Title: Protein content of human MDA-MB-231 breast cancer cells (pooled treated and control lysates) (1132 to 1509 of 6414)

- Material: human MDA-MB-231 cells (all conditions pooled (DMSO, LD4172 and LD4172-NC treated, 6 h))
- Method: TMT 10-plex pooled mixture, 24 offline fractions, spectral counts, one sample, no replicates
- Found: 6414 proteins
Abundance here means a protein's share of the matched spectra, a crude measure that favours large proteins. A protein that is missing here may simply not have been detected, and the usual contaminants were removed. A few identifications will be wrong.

1132. Regulatory-associated protein of mTOR (RPTOR) [Q8N122]  0.022%
1133. Zinc finger ZZ-type and EF-hand domain-containing protein 1 (ZZEF1) [O43149]  0.022%
1134. Nucleolar protein 8 (NOL8) [Q76FK4]  0.022%
1135. DENN domain-containing protein 4C (DENND4C) [Q5VZ89]  0.022%
1136. Rho GTPase-activating protein 21 (ARHGAP21) [Q5T5U3]  0.022%
1137. Tuberin (TSC2) [P49815]  0.022%
1138. Sacsin (SACS) [Q9NZJ4]  0.022%
1139. Phosphatidylinositol 4-kinase alpha (PI4KA) [P42356]  0.022%
1140. CAP-Gly domain-containing linker protein 2 (CLIP2) [Q9UDT6]  0.022%
1141. Rho guanine nucleotide exchange factor 18 (ARHGEF18) [Q6ZSZ5]  0.022%
1142. Centrosomal protein of 170 kDa protein B (CEP170B) [Q9Y4F5]  0.022%
1143. Shootin-1 (SHTN1) [A0MZ66]  0.022%
1144. Kinesin-like protein KIF15 (KIF15) [Q9NS87]  0.022%
1145. DNA ligase 3 (LIG3) [P49916]  0.022%
1146. Kinesin-like protein KIF20B (KIF20B) [Q96Q89]  0.022%
1147. Chloride intracellular channel protein 6 (CLIC6) [Q96NY7]  0.022%
1148. Terminal uridylyltransferase 7 (TUT7) [Q5VYS8]  0.022%
1149. Lanosterol synthase (LSS) [P48449]  0.021%
1150. Zinc phosphodiesterase ELAC protein 2 (ELAC2) [Q9BQ52]  0.021%
1151. Atlastin-3 (ATL3) [Q6DD88]  0.021%
1152. UTP--glucose-1-phosphate uridylyltransferase (UGP2) [Q16851]  0.021%
1153. Platelet-activating factor acetylhydrolase IB subunit beta (PAFAH1B1) [P43034]  0.021%
1154. Acylamino-acid-releasing enzyme (APEH) [P13798]  0.021%
1155. Phosphatidylserine lipase ABHD16A (ABHD16A) [O95870]  0.021%
1156. Protein transport protein Sec24D (SEC24D) [O94855]  0.021%
1157. 26S proteasome non-ATPase regulatory subunit 11 (PSMD11) [O00231]  0.021%
1158. Syntaxin-binding protein 3 (STXBP3) [O00186]  0.021%
1159. Ankyrin repeat domain-containing protein 17 (ANKRD17) [O75179]  0.021%
1160. Integrin beta-3 (ITGB3) [P05106]  0.021%
1161. Rho family-interacting cell polarization regulator 1 (RIPOR1) [Q6ZS17]  0.021%
1162. ATP-dependent RNA helicase DDX54 (DDX54) [Q8TDD1]  0.021%
1163. Sperm-associated antigen 5 (SPAG5) [Q96R06]  0.021%
1164. Histone acetyltransferase p300 (EP300) [Q09472]  0.021%
1165. Perilipin-2 (PLIN2) [Q99541]  0.021%
1166. Serine/threonine-protein kinase TBK1 (TBK1) [Q9UHD2]  0.021%
1167. Ras GTPase-activating protein nGAP (RASAL2) [Q9UJF2]  0.021%
1168. Arf-GAP with SH3 domain, ANK repeat and PH domain-containing protein 1 (ASAP1) [Q9ULH1]  0.021%
1169. Drebrin-like protein (DBNL) [Q9UJU6]  0.021%
1170. Protein phosphatase 3 catalytic subunit alpha (PPP3CA) [Q08209]  0.021%
1171. E3 ubiquitin-protein ligase ZNF598 (ZNF598) [Q86UK7]  0.021%
1172. Double-strand-break repair protein rad21 homolog (RAD21) [O60216]  0.021%
1173. La-related protein 7 (LARP7) [Q4G0J3]  0.021%
1174. Alanine--tRNA ligase, mitochondrial (AARS2) [Q5JTZ9]  0.021%
1175. KN motif and ankyrin repeat domain-containing protein 2 (KANK2) [Q63ZY3]  0.021%
1176. Tensin-3 (TNS3) [Q68CZ2]  0.021%
1177. Zinc finger CCCH domain-containing protein 14 (ZC3H14) [Q6PJT7]  0.021%
1178. Rapamycin-insensitive companion of mTOR (RICTOR) [Q6R327]  0.021%
1179. Cytoskeleton-associated protein 2 (CKAP2) [Q8WWK9]  0.021%
1180. Exocyst complex component 2 (EXOC2) [Q96KP1]  0.021%
1181. Cleavage stimulation factor subunit 2 tau variant (CSTF2T) [Q9H0L4]  0.021%
1182. PDZ and LIM domain protein 7 (PDLIM7) [Q9NR12]  0.021%
1183. BOS complex subunit NOMO3 (NOMO3) [P69849]  0.021%
1184. Galactokinase (GALK1) [P51570]  0.021%
1185. Signal recognition particle receptor subunit alpha (SRPRA) [P08240]  0.021%
1186. 10 kDa heat shock protein, mitochondrial (HSPE1) [P61604]  0.021%
1187. RB1-inducible coiled-coil protein 1 (RB1CC1) [Q8TDY2]  0.021%
1188. Eukaryotic translation initiation factor 3 subunit I (EIF3I) [Q13347]  0.021%
1189. Small ribosomal subunit protein eS28 (RPS28) [P62857]  0.021%
1190. Protein polybromo-1 (PBRM1) [Q86U86]  0.021%
1191. RNA-binding protein 12B (RBM12B) [Q8IXT5]  0.021%
1192. CD59 glycoprotein (CD59) [P13987]  0.021%
1193. Phosphoserine aminotransferase (PSAT1) [Q9Y617]  0.021%
1194. MMS19 nucleotide excision repair protein homolog (MMS19) [Q96T76]  0.021%
1195. DnaJ homolog subfamily B member 6 (DNAJB6) [O75190]  0.021%
1196. Copine-3 (CPNE3) [O75131]  0.021%
1197. Inorganic pyrophosphatase 2, mitochondrial (PPA2) [Q9H2U2]  0.021%
1198. Solute carrier family 12 member 4 (SLC12A4) [Q9UP95]  0.021%
1199. Peroxiredoxin-2 (PRDX2) [P32119]  0.021%
1200. U3 small nucleolar RNA-associated protein 14 homolog A (UTP14A) [Q9BVJ6]  0.021%
1201. Endoplasmic reticulum transmembrane helix translocase (ATP13A1) [Q9HD20]  0.021%
1202. Gamma-interferon-inducible protein 16 (IFI16) [Q16666]  0.021%
1203. RNA-binding protein 8A (RBM8A) [Q9Y5S9]  0.021%
1204. Galectin-3 (LGALS3) [P17931]  0.021%
1205. 1,4-alpha-glucan-branching enzyme (GBE1) [Q04446]  0.021%
1206. Aldo-keto reductase family 1 member A1 (AKR1A1) [P14550]  0.021%
1207. Serine/threonine-protein kinase OSR1 (OXSR1) [O95747]  0.021%
1208. Obscurin-like protein 1 (OBSL1) [O75147]  0.021%
1209. Na(+)/H(+) exchange regulatory cofactor NHE-RF1 (NHERF1) [O14745]  0.021%
1210. Transcription factor A, mitochondrial (TFAM) [Q00059]  0.021%
1211. Asparagine synthetase [glutamine-hydrolyzing] (ASNS) [P08243]  0.021%
1212. Kinesin-like protein KIF3A (KIF3A) [Q9Y496]  0.021%
1213. RNA-binding protein 3 (RBM3) [P98179]  0.021%
1214. WD repeat-containing protein 36 (WDR36) [Q8NI36]  0.021%
1215. Calpain small subunit 1 (CAPNS1) [P04632]  0.021%
1216. Tropomyosin alpha-1 chain (TPM1) [P09493]  0.021%
1217. Kinesin-like protein KIF23 (KIF23) [Q02241]  0.021%
1218. Histone deacetylase complex subunit SAP18 (SAP18) [O00422]  0.021%
1219. Heterogeneous nuclear ribonucleoprotein A/B (HNRNPAB) [Q99729]  0.021%
1220. Centrosomal protein of 131 kDa (CEP131) [Q9UPN4]  0.021%
1221. Plakophilin-3 (PKP3) [Q9Y446]  0.021%
1222. Probable E3 ubiquitin-protein ligase HECTD4 (HECTD4) [Q9Y4D8]  0.021%
1223. Deoxynucleotidyltransferase terminal-interacting protein 2 (DNTTIP2) [Q5QJE6]  0.021%
1224. AP-1 complex subunit gamma-like 2 (AP1G2) [O75843]  0.021%
1225. Protein kinase C and casein kinase substrate in neurons protein 3 (PACSIN3) [Q9UKS6]  0.021%
1226. Kanadaptin (SLC4A1AP) [Q9BWU0]  0.021%
1227. Autophagy-related protein 2 homolog A (ATG2A) [Q2TAZ0]  0.021%
1228. Ubiquitin-protein ligase E3A (UBE3A) [Q05086]  0.021%
1229. Exocyst complex component 7 (EXOC7) [Q9UPT5]  0.021%
1230. Translocation protein SEC63 homolog (SEC63) [Q9UGP8]  0.021%
1231. Inositol 1,4,5-trisphosphate-gated calcium channel ITPR2 (ITPR2) [Q14571]  0.021%
1232. Mitogen-activated protein kinase kinase kinase kinase 4 (MAP4K4) [O95819]  0.021%
1233. Fibrillin-1 (FBN1) [P35555]  0.021%
1234. Long-chain-fatty-acid--CoA ligase 5 (ACSL5) [Q9ULC5]  0.021%
1235. ATP-dependent RNA helicase DDX19A (DDX19A) [Q9NUU7]  0.021%
1236. Coiled-coil domain-containing protein 124 (CCDC124) [Q96CT7]  0.021%
1237. E1A-binding protein p400 (EP400) [Q96L91]  0.021%
1238. RNA-binding protein 15 (RBM15) [Q96T37]  0.021%
1239. Cell surface hyaluronidase CEMIP2 (CEMIP2) [Q9UHN6]  0.021%
1240. Exosome RNA helicase MTR4 (MTREX) [P42285]  0.021%
1241. Zinc finger CCCH domain-containing protein 15 (ZC3H15) [Q8WU90]  0.021%
1242. eIF5-mimic protein 2 (BZW1) [Q7L1Q6]  0.021%
1243. E3 ubiquitin-protein ligase NEDD4-like (NEDD4L) [Q96PU5]  0.021%
1244. SLIT-ROBO Rho GTPase-activating protein 2 (SRGAP2) [O75044]  0.021%
1245. Sideroflexin-1 (SFXN1) [Q9H9B4]  0.02%
1246. Small ribosomal subunit protein uS17 (RPS11) [P62280]  0.02%
1247. Protein O-glucosyltransferase 3 (POGLUT3) [Q7Z4H8]  0.02%
1248. Alkyldihydroxyacetonephosphate synthase, peroxisomal (AGPS) [O00116]  0.02%
1249. Pleckstrin homology domain-containing family A member 7 (PLEKHA7) [Q6IQ23]  0.02%
1250. Cytochrome b-c1 complex subunit 2, mitochondrial (UQCRC2) [P22695]  0.02%
1251. Apoptosis-inducing factor 1, mitochondrial (AIFM1) [O95831]  0.02%
1252. Eukaryotic translation initiation factor 3 subunit H (EIF3H) [O15372]  0.02%
1253. Tonsoku-like protein (TONSL) [Q96HA7]  0.02%
1254. Cytoplasmic 60S subunit biogenesis factor ZNF622 (ZNF622) [Q969S3]  0.02%
1255. Formin-binding protein 1-like (FNBP1L) [Q5T0N5]  0.02%
1256. Prosaposin (PSAP) [P07602]  0.02%
1257. Creatine kinase B-type (CKB) [P12277]  0.02%
1258. Laminin subunit alpha-3 (LAMA3) [Q16787]  0.02%
1259. Dolichyl-diphosphooligosaccharide--protein glycosyltransferase subunit 2 (RPN2) [P04844]  0.02%
1260. Coronin-1B (CORO1B) [Q9BR76]  0.02%
1261. AP-2 complex subunit alpha-2 (AP2A2) [O94973]  0.02%
1262. RNA helicase aquarius (AQR) [O60306]  0.02%
1263. DNA polymerase alpha catalytic subunit (POLA1) [P09884]  0.02%
1264. Epidermal growth factor receptor substrate 15 (EPS15) [P42566]  0.02%
1265. Sterile alpha motif domain-containing protein 9 (SAMD9) [Q5K651]  0.02%
1266. Plakophilin-4 (PKP4) [Q99569]  0.02%
1267. AP-1 complex subunit gamma-1 (AP1G1) [O43747]  0.02%
1268. NADH-cytochrome b5 reductase 3 (CYB5R3) [P00387]  0.02%
1269. General transcription factor IIF subunit 1 (GTF2F1) [P35269]  0.02%
1270. Ras-related protein Rab-14 (RAB14) [P61106]  0.02%
1271. Ras-related protein Rab-11B (RAB11B) [Q15907]  0.02%
1272. Tetratricopeptide repeat protein 38 (TTC38) [Q5R3I4]  0.02%
1273. Rab11 family-interacting protein 1 (RAB11FIP1) [Q6WKZ4]  0.02%
1274. Cyclic GMP-AMP synthase (CGAS) [Q8N884]  0.02%
1275. Ribosome maturation protein SBDS (SBDS) [Q9Y3A5]  0.02%
1276. [F-actin]-monooxygenase MICAL3 (MICAL3) [Q7RTP6]  0.02%
1277. Endoplasmic reticulum resident protein 44 (ERP44) [Q9BS26]  0.02%
1278. RNA-binding protein 4B (RBM4B) [Q9BQ04]  0.02%
1279. THO complex subunit 4 (ALYREF) [Q86V81]  0.02%
1280. Protein PAT1 homolog 1 (PATL1) [Q86TB9]  0.02%
1281. Eukaryotic peptide chain release factor subunit 1 (ETF1) [P62495]  0.02%
1282. Adenylate kinase 2, mitochondrial (AK2) [P54819]  0.02%
1283. UV excision repair protein RAD23 homolog B (RAD23B) [P54727]  0.02%
1284. Kinesin light chain 4 (KLC4) [Q9NSK0]  0.02%
1285. Rho guanine nucleotide exchange factor 11 (ARHGEF11) [O15085]  0.02%
1286. Double-strand break repair protein MRE11 (MRE11) [P49959]  0.02%
1287. Condensin complex subunit 2 (NCAPH) [Q15003]  0.02%
1288. E3 ubiquitin-protein ligase UBR2 (UBR2) [Q8IWV8]  0.02%
1289. Latent-transforming growth factor beta-binding protein 4 (LTBP4) [Q8N2S1]  0.02%
1290. Trinucleotide repeat-containing gene 6B protein (TNRC6B) [Q9UPQ9]  0.02%
1291. RNA-binding protein 10 (RBM10) [P98175]  0.02%
1292. Vacuolar protein sorting-associated protein 53 homolog (VPS53) [Q5VIR6]  0.02%
1293. [F-actin]-monooxygenase MICAL2 (MICAL2) [O94851]  0.02%
1294. Transportin-3 (TNPO3) [Q9Y5L0]  0.02%
1295. Claspin (CLSPN) [Q9HAW4]  0.02%
1296. Extended synaptotagmin-1 (ESYT1) [Q9BSJ8]  0.02%
1297. Deubiquitinating protein VCPIP1 (VCPIP1) [Q96JH7]  0.02%
1298. Dolichyl-diphosphooligosaccharide--protein glycosyltransferase subunit STT3B (STT3B) [Q8TCJ2]  0.02%
1299. ADP-ribosylation factor GTPase-activating protein 2 (ARFGAP2) [Q8N6H7]  0.02%
1300. 5'-3' exoribonuclease 1 (XRN1) [Q8IZH2]  0.02%
1301. HAUS augmin-like complex subunit 6 (HAUS6) [Q7Z4H7]  0.02%
1302. Ubiquitin carboxyl-terminal hydrolase 4 (USP4) [Q13107]  0.02%
1303. Hepatoma-derived growth factor-related protein 2 (HDGFL2) [Q7Z4V5]  0.02%
1304. Heterogeneous nuclear ribonucleoprotein D-like (HNRNPDL) [O14979]  0.02%
1305. N(G),N(G)-dimethylarginine dimethylaminohydrolase 1 (DDAH1) [O94760]  0.02%
1306. Ectonucleotide pyrophosphatase/phosphodiesterase family member 1 (ENPP1) [P22413]  0.02%
1307. Guanylate-binding protein 2 (GBP2) [P32456]  0.02%
1308. Choline-phosphate cytidylyltransferase A (PCYT1A) [P49585]  0.02%
1309. Nuclear cap-binding protein subunit 1 (NCBP1) [Q09161]  0.02%
1310. 5'-AMP-activated protein kinase catalytic subunit alpha-1 (PRKAA1) [Q13131]  0.02%
1311. N-myc-interactor (NMI) [Q13287]  0.02%
1312. Endoplasmic reticulum lectin 1 (ERLEC1) [Q96DZ1]  0.02%
1313. Protein Niban 1 (NIBAN1) [Q9BZQ8]  0.02%
1314. Trafficking protein particle complex subunit 8 (TRAPPC8) [Q9Y2L5]  0.02%
1315. CD2-associated protein (CD2AP) [Q9Y5K6]  0.02%
1316. U4/U6 small nuclear ribonucleoprotein Prp3 (PRPF3) [O43395]  0.02%
1317. Pumilio homolog 1 (PUM1) [Q14671]  0.02%
1318. Histone-lysine N-methyltransferase EHMT2 (EHMT2) [Q96KQ7]  0.02%
1319. Bifunctional polynucleotide phosphatase/kinase (PNKP) [Q96T60]  0.02%
1320. Oxysterol-binding protein-related protein 8 (OSBPL8) [Q9BZF1]  0.02%
1321. Nuclear speckle splicing regulatory protein 1 (NSRP1) [Q9H0G5]  0.02%
1322. Cell growth-regulating nucleolar protein (LYAR) [Q9NX58]  0.02%
1323. Rabankyrin-5 (ANKFY1) [Q9P2R3]  0.02%
1324. SUMO-activating enzyme subunit 1 (SAE1) [Q9UBE0]  0.02%
1325. Clathrin interactor 1 (CLINT1) [Q14677]  0.02%
1326. Scaffold protein ILK (ILK) [Q13418]  0.02%
1327. 3-hydroxyacyl-CoA dehydrogenase type-2 (HSD17B10) [Q99714]  0.02%
1328. Transcription initiation factor IIB (GTF2B) [Q00403]  0.02%
1329. RNA-binding protein RO60 (RO60) [P10155]  0.02%
1330. Cullin-4A (CUL4A) [Q13619]  0.02%
1331. Cytochrome c oxidase subunit 5A, mitochondrial (COX5A) [P20674]  0.02%
1332. Stomatin (STOM) [P27105]  0.02%
1333. Proteasome subunit beta type-2 (PSMB2) [P49721]  0.02%
1334. ADP-ribosylation factor 3 (ARF3/ARF1) [P61204]  0.02%
1335. Ras GTPase-activating protein-binding protein 2 (G3BP2) [Q9UN86]  0.02%
1336. Ataxin-10 (ATXN10) [Q9UBB4]  0.02%
1337. Epidermal growth factor receptor substrate 15-like 1 (EPS15L1) [Q9UBC2]  0.02%
1338. Polypeptide N-acetylgalactosaminyltransferase 2 (GALNT2) [Q10471]  0.02%
1339. Clathrin light chain A (CLTA) [P09496]  0.02%
1340. Dihydrolipoyllysine-residue succinyltransferase component of 2-oxoglutarate dehydrogenase complex, mitochondrial (DLST) [P36957]  0.02%
1341. Interleukin enhancer-binding factor 2 (ILF2) [Q12905]  0.02%
1342. Insulin-like growth factor 2 mRNA-binding protein 2 (IGF2BP2) [Q9Y6M1]  0.02%
1343. Rho GTPase-activating protein 18 (ARHGAP18) [Q8N392]  0.019%
1344. Phenylalanine--tRNA ligase alpha subunit (FARSA) [Q9Y285]  0.019%
1345. Syntaxin-binding protein 2 (STXBP2) [Q15833]  0.019%
1346. WD40 repeat-containing protein SMU1 (SMU1) [Q2TAY7]  0.019%
1347. Protein LYRIC (MTDH) [Q86UE4]  0.019%
1348. Spartin (SPART) [Q8N0X7]  0.019%
1349. Protein HGH1 homolog (HGH1) [Q9BTY7]  0.019%
1350. LIM domain-containing protein 1 (LIMD1) [Q9UGP4]  0.019%
1351. V-type proton ATPase subunit B, brain isoform (ATP6V1B2) [P21281]  0.019%
1352. Protein SGT1 homolog (SUGT1) [Q9Y2Z0]  0.019%
1353. Thymidylate kinase (DTYMK) [P23919]  0.019%
1354. Ras-related protein Rab-6A (RAB6A) [P20340]  0.019%
1355. Eukaryotic peptide chain release factor GTP-binding subunit ERF3A (GSPT1) [P15170]  0.019%
1356. Beta-hexosaminidase subunit beta (HEXB) [P07686]  0.019%
1357. Cartilage-associated protein (CRTAP) [O75718]  0.019%
1358. Sorting nexin-1 (SNX1) [Q13596]  0.019%
1359. Eukaryotic translation initiation factor 5 (EIF5) [P55010]  0.019%
1360. Signal peptide peptidase (HM13) [Q8TCT9]  0.019%
1361. Pyruvate dehydrogenase E1 component subunit beta, mitochondrial (PDHB) [P11177]  0.019%
1362. Proteasome activator complex subunit 2 (PSME2) [Q9UL46]  0.019%
1363. Peroxiredoxin-4 (PRDX4) [Q13162]  0.019%
1364. Small ribosomal subunit protein eS8 (RPS8) [P62241]  0.019%
1365. Lysosomal acid glucosylceramidase (GBA1) [P04062]  0.019%
1366. Calcium-transporting ATPase type 2C member 1 (ATP2C1) [P98194]  0.019%
1367. Destrin (DSTN) [P60981]  0.019%
1368. Aflatoxin B1 aldehyde reductase member 2 (AKR7A2) [O43488]  0.019%
1369. Transcription elongation factor A protein 3 (TCEA3) [O75764]  0.019%
1370. Transforming protein RhoA (RHOA) [P61586]  0.019%
1371. Small ribosomal subunit protein eS7 (RPS7) [P62081]  0.019%
1372. Protein TFG (TFG) [Q92734]  0.019%
1373. Ankyrin repeat and LEM domain-containing protein 2 (ANKLE2) [Q86XL3]  0.019%
1374. Pre-mRNA-processing factor 19 (PRPF19) [Q9UMS4]  0.019%
1375. Calcyclin-binding protein (CACYBP) [Q9HB71]  0.019%
1376. Proteasome subunit alpha type-5 (PSMA5) [P28066]  0.019%
1377. Targeting protein for Xklp2 (TPX2) [Q9ULW0]  0.019%
1378. Heterogeneous nuclear ribonucleoprotein U-like protein 1 (HNRNPUL1) [Q9BUJ2]  0.019%
1379. Serine/threonine-protein phosphatase 4 regulatory subunit 3A (PPP4R3A) [Q6IN85]  0.019%
1380. Fructose-bisphosphate aldolase C (ALDOC) [P09972]  0.019%
1381. Heterogeneous nuclear ribonucleoprotein F (HNRNPF) [P52597]  0.019%
1382. Guanine nucleotide-binding protein G(i) subunit alpha-2 (GNAI2) [P04899]  0.019%
1383. ATP-binding cassette sub-family C member 4 (ABCC4) [O15439]  0.019%
1384. Coiled-coil and C2 domain-containing protein 1B (CC2D1B) [Q5T0F9]  0.019%
1385. Cyclin-G-associated kinase (GAK) [O14976]  0.019%
1386. Exocyst complex component 3 (EXOC3) [O60645]  0.019%
1387. Nibrin (NBN) [O60934]  0.019%
1388. Integrin alpha-1 (ITGA1) [P56199]  0.019%
1389. Antigen peptide transporter 2 (TAP2) [Q03519]  0.019%
1390. Serine-protein kinase ATM (ATM) [Q13315]  0.019%
1391. Flotillin-2 (FLOT2) [Q14254]  0.019%
1392. Cullin-7 (CUL7) [Q14999]  0.019%
1393. Coiled-coil domain-containing protein 93 (CCDC93) [Q567U6]  0.019%
1394. E3 ubiquitin-protein ligase LRSAM1 (LRSAM1) [Q6UWE0]  0.019%
1395. SPATS2-like protein (SPATS2L) [Q9NUQ6]  0.019%
1396. BOS complex subunit NCLN (NCLN) [Q969V3]  0.019%
1397. Fermitin family homolog 2 (FERMT2) [Q96AC1]  0.019%
1398. E3 ubiquitin-protein ligase TRIM56 (TRIM56) [Q9BRZ2]  0.019%
1399. Aminopeptidase B (RNPEP) [Q9H4A4]  0.019%
1400. Nucleolar protein 6 (NOL6) [Q9H6R4]  0.019%
1401. Methylcrotonoyl-CoA carboxylase beta chain, mitochondrial (MCCC2) [Q9HCC0]  0.019%
1402. Lymphoid-specific helicase (HELLS) [Q9NRZ9]  0.019%
1403. RNA-binding protein 28 (RBM28) [Q9NW13]  0.019%
1404. tRNA (adenine(58)-N(1))-methyltransferase non-catalytic subunit TRM6 (TRMT6) [Q9UJA5]  0.019%
1405. Protein WWC3 (WWC3) [Q9ULE0]  0.019%
1406. Cyclin-dependent kinase 1 (CDK1) [P06493]  0.019%
1407. Sorting and assembly machinery component 50 homolog (SAMM50) [Q9Y512]  0.019%
1408. A-kinase anchor protein 8-like (AKAP8L) [Q9ULX6]  0.019%
1409. Large ribosomal subunit protein eL30 (RPL30) [P62888]  0.019%
1410. Large ribosomal subunit protein eL24 (RPL24) [P83731]  0.019%
1411. FH1/FH2 domain-containing protein 3 (FHOD3) [Q2V2M9]  0.019%
1412. Large ribosomal subunit protein eL14 (RPL14) [P50914]  0.019%
1413. Ras-related protein Rab-1A (RAB1A) [P62820]  0.019%
1414. La-related protein 4 (LARP4) [Q71RC2]  0.019%
1415. Phosphofurin acidic cluster sorting protein 1 (PACS1) [Q6VY07]  0.019%
1416. Long-chain fatty acid transport protein 4 (SLC27A4) [Q6P1M0]  0.019%
1417. Ubiquitin carboxyl-terminal hydrolase 39 (USP39) [Q53GS9]  0.019%
1418. Pre-mRNA-splicing regulator WTAP (WTAP) [Q15007]  0.019%
1419. Caprin-1 (CAPRIN1) [Q14444]  0.019%
1420. 3-hydroxyisobutyrate dehydrogenase, mitochondrial (HIBADH) [P31937]  0.019%
1421. SNW domain-containing protein 1 (SNW1) [Q13573]  0.019%
1422. Trifunctional enzyme subunit beta, mitochondrial (HADHB) [P55084]  0.019%
1423. Serine beta-lactamase-like protein LACTB, mitochondrial (LACTB) [P83111]  0.019%
1424. Beta-2-syntrophin (SNTB2) [Q13425]  0.019%
1425. Zyxin (ZYX) [Q15942]  0.019%
1426. La-related protein 4B (LARP4B) [Q92615]  0.019%
1427. Peptidylprolyl isomerase domain and WD repeat-containing protein 1 (PPWD1) [Q96BP3]  0.019%
1428. CUB domain-containing protein 1 (CDCP1) [Q9H5V8]  0.019%
1429. RNA-binding protein 27 (RBM27) [Q9P2N5]  0.019%
1430. DnaJ homolog subfamily B member 11 (DNAJB11) [Q9UBS4]  0.019%
1431. Neuropilin-1 (NRP1) [O14786]  0.019%
1432. EH domain-containing protein 2 (EHD2) [Q9NZN4]  0.019%
1433. FH1/FH2 domain-containing protein 1 (FHOD1) [Q9Y613]  0.019%
1434. Phenylalanine--tRNA ligase beta subunit (FARSB) [Q9NSD9]  0.019%
1435. TBC1 domain family member 2A (TBC1D2) [Q9BYX2]  0.019%
1436. Uncharacterized protein KIAA1671 (KIAA1671) [Q9BY89]  0.019%
1437. VPS10 domain-containing receptor SorCS2 (SORCS2) [Q96PQ0]  0.019%
1438. Terminal uridylyltransferase 4 (TUT4) [Q5TAX3]  0.019%
1439. Complement C3 (C3) [P01024]  0.019%
1440. Laminin subunit beta-1 (LAMB1) [P07942]  0.019%
1441. Lysine-specific demethylase 3B (KDM3B) [Q7LBC6]  0.019%
1442. Intermembrane lipid transfer protein VPS13B (VPS13B) [Q7Z7G8]  0.019%
1443. Immunity-related GTPase family Q protein (IRGQ) [Q8WZA9]  0.019%
1444. Multiple PDZ domain protein (MPDZ) [O75970]  0.019%
1445. Thymidylate synthase (TYMS) [P04818]  0.019%
1446. Kinesin-like protein KIF13A (KIF13A) [Q9H1H9]  0.019%
1447. Ubiquitin carboxyl-terminal hydrolase 15 (USP15) [Q9Y4E8]  0.019%
1448. Guanine nucleotide-binding protein-like 3-like protein (GNL3L) [Q9NVN8]  0.019%
1449. ATPase WRNIP1 (WRNIP1) [Q96S55]  0.019%
1450. Rap guanine nucleotide exchange factor 6 (RAPGEF6) [Q8TEU7]  0.019%
1451. Neuron navigator 1 (NAV1) [Q8NEY1]  0.019%
1452. Progranulin (GRN) [P28799]  0.019%
1453. Coronin-7 (CORO7) [P57737]  0.019%
1454. Gem-associated protein 4 (GEMIN4) [P57678]  0.019%
1455. Breakpoint cluster region protein (BCR) [P11274]  0.019%
1456. 6-phosphofructo-2-kinase/fructose-2,6-bisphosphatase 2 (PFKFB2) [O60825]  0.019%
1457. Apoptotic protease-activating factor 1 (APAF1) [O14727]  0.019%
1458. Zinc finger CCCH domain-containing protein 18 (ZC3H18) [Q86VM9]  0.019%
1459. Acyl-coenzyme A thioesterase 9, mitochondrial (ACOT9) [Q9Y305]  0.019%
1460. Arf-GAP with coiled-coil, ANK repeat and PH domain-containing protein 2 (ACAP2) [Q15057]  0.019%
1461. Cleavage stimulation factor subunit 3 (CSTF3) [Q12996]  0.019%
1462. Copine-1 (CPNE1) [Q99829]  0.019%
1463. DNA-directed RNA polymerase I subunit RPA49 (POLR1E) [Q9GZS1]  0.019%
1464. Nesprin-1 (SYNE1) [Q8NF91]  0.019%
1465. Small ribosomal subunit protein eS6 (RPS6) [P62753]  0.018%
1466. Nucleolysin TIAR (TIAL1) [Q01085]  0.018%
1467. Syntaxin-5 (STX5) [Q13190]  0.018%
1468. Ras-associated and pleckstrin homology domains-containing protein 1 (RAPH1) [Q70E73]  0.018%
1469. Tropomodulin-3 (TMOD3) [Q9NYL9]  0.018%
1470. Hsp70-binding protein 1 (HSPBP1) [Q9NZL4]  0.018%
1471. WW domain-binding protein 11 (WBP11) [Q9Y2W2]  0.018%
1472. Septin-11 (SEPTIN11) [Q9NVA2]  0.018%
1473. Flap endonuclease 1 (FEN1) [P39748]  0.018%
1474. Na(+)/H(+) exchange regulatory cofactor NHE-RF2 (NHERF2) [Q15599]  0.018%
1475. Serine/arginine-rich splicing factor 7 (SRSF7) [Q16629]  0.018%
1476. Large ribosomal subunit protein uL16 (RPL10) [P27635]  0.018%
1477. CD151 antigen (CD151) [P48509]  0.018%
1478. Lactoylglutathione lyase (GLO1) [Q04760]  0.018%
1479. Urokinase plasminogen activator surface receptor (PLAUR) [Q03405]  0.018%
1480. Histone acetyltransferase type B catalytic subunit (HAT1) [O14929]  0.018%
1481. Protein numb homolog (NUMB) [P49757]  0.018%
1482. Uroporphyrinogen decarboxylase (UROD) [P06132]  0.018%
1483. Transmembrane protein 43 (TMEM43) [Q9BTV4]  0.018%
1484. Pyrroline-5-carboxylate reductase 1, mitochondrial (PYCR1) [P32322]  0.018%
1485. Thioredoxin-related transmembrane protein 1 (TMX1) [Q9H3N1]  0.018%
1486. Large ribosomal subunit protein eL18 (RPL18) [Q07020]  0.018%
1487. Actin-related protein 2/3 complex subunit 1B (ARPC1B) [O15143]  0.018%
1488. NEDD8-activating enzyme E1 regulatory subunit (NAE1) [Q13564]  0.018%
1489. Peptidyl-prolyl cis-trans isomerase G (PPIG) [Q13427]  0.018%
1490. Glyoxalase domain-containing protein 4 (GLOD4) [Q9HC38]  0.018%
1491. Enoyl-CoA hydratase, mitochondrial (ECHS1) [P30084]  0.018%
1492. Glutathione S-transferase omega-1 (GSTO1) [P78417]  0.018%
1493. Nucleus accumbens-associated protein 1 (NACC1) [Q96RE7]  0.018%
1494. Importin-13 (IPO13) [O94829]  0.018%
1495. Atlastin-2 (ATL2) [Q8NHH9]  0.018%
1496. Uridine phosphorylase 1 (UPP1) [Q16831]  0.018%
1497. Ras-related protein Rab-5A (RAB5A) [P20339]  0.018%
1498. Kinesin-like protein KIF1C (KIF1C) [O43896]  0.018%
1499. Plastin-1 (PLS1) [Q14651]  0.018%
1500. Long-chain-fatty-acid--CoA ligase 1 (ACSL1) [P33121]  0.018%
1501. S-adenosylhomocysteine hydrolase-like protein 1 (AHCYL1) [O43865]  0.018%
1502. Erlin-1 (ERLIN1) [O75477]  0.018%
1503. Synaptic vesicle membrane protein VAT-1 homolog (VAT1) [Q99536]  0.018%
1504. Muskelin (MKLN1) [Q9UL63]  0.018%
1505. Zinc finger protein ZPR1 (ZPR1) [O75312]  0.018%
1506. Fascin (FSCN1) [Q16658]  0.018%
1507. DDB1- and CUL4-associated factor 6 (DCAF6) [Q58WW2]  0.018%
1508. Coiled-coil domain-containing protein 9B (CCDC9B) [Q6ZUT6]  0.018%
1509. Actin filament-associated protein 1-like 2 (AFAP1L2) [Q8N4X5]  0.018%